# Zea mays Oxygen-evolving enhancer protein 2-1 chloroplastic (ZEAMMB73_Zm00001d018779) [A0A1D6HS38]

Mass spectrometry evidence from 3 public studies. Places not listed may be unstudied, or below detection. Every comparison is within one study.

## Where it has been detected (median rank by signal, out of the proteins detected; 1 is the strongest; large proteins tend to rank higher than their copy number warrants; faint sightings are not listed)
leaf (Zea mays with Bipolaris maydis) | no. 11 of 680 (1 study)
leaf | no. 31 of 1700 (1 study)

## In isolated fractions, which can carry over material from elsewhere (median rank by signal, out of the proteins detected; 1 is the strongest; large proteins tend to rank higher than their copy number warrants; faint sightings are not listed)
leaf, depleted of abundant proteins | no. 20 of 2100 (1 study)

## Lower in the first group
RuBisCO-depleted leaf extracts of maize inbred B73 | drought (10 days) vs well-watered, in inbred B73 | 1.9x (n=3)